Title: DUSP3 Dual specificity protein phosphatase in Gallus gallus

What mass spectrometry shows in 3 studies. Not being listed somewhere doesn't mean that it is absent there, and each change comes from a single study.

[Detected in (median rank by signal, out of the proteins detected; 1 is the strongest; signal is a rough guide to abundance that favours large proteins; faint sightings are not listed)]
- breast muscle  rank 440 of 1300 (1 study)
- liver  rank 1800 of 5300 (1 study)
- brain  rank 4400 of 6300 (1 study)